# TJP1 Tight junction protein 1 in Sus scrofa

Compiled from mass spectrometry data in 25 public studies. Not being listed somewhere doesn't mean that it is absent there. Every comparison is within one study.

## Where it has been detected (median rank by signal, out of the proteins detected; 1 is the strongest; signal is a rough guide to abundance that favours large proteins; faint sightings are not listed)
- anterior pituitary cells; rank 230 of 6400 (1 study)
- glomerulus; rank 120 of 1400 (1 study)
- lung lower lobe; rank 200 of 3200 (1 study)
- endometrium; rank 280 of 5100 (1 study)
- lung upper lobe; rank 220 of 2900 (1 study)
- lung; rank 360 of 4600 (1 study)
- lung; rank 380 of 4200 (2 studies, 130 to 630)
- left ventricle; rank 760 of 5000 (1 study)
- stomach fundus; rank 570 of 2400 (1 study)
- right ventricle; rank 840 of 5000 (1 study)
- granulosa cells; rank 760 of 3700 (2 studies, 580 to 940)
- right atrium; rank 920 of 5200 (1 study)
- pancreatic ductal organoids; rank 1200 of 8300 (1 study)
- left atrium; rank 930 of 5200 (1 study)
- kidney; rank 820 of 3300 (1 study)
- caudate nucleus; rank 1000 of 5100 (1 study)
- pancreas; rank 1200 of 6500 (2 studies, 1000 to 1400)
- cerebral cortex; rank 1100 of 4600 (1 study)
- stomach pylorus; rank 980 of 3000 (1 study)
- heart left ventricle; rank 940 of 2400 (2 studies, 830 to 1100)
- ileum; rank 1200 of 3300 (1 study)
- airway leukocytes; rank 1100 of 2400 (1 study)
- cecum; rank 1300 of 3500 (1 study)
- longissimus dorsi muscle; rank 1600 of 5100 (1 study)
- duodenum; rank 1300 of 3500 (1 study)
- liver; rank 1700 of 5600 (1 study)
- small intestine submucosa; rank 860 of 1300 (1 study)
- jejunum; rank 1700 of 3500 (1 study)
- artery; rank 1400 of 2100 (1 study)
- breast; rank 1500 of 2200 (1 study)
- proximal colon; rank 1900 of 3500 (1 study)
- heart; rank 1500 of 2400 (1 study)
- pituitary gland; rank 2700 of 6400 (1 study)

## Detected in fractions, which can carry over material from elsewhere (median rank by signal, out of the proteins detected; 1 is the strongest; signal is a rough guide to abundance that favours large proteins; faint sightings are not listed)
- gastric parietal cells, stimulation-associated vesicles; rank 470 of 2400 (1 study)

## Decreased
- 6 months vs 0 months old, large-body Lijiang pigs, in longissimus dorsi muscle of large-body Lijiang pigs: 2.2-fold (n=3)
- 6 months vs 0 months old, small-body Lijiang pigs, in longissimus dorsi muscle of small-body Lijiang pigs: 1.8-fold (n=3)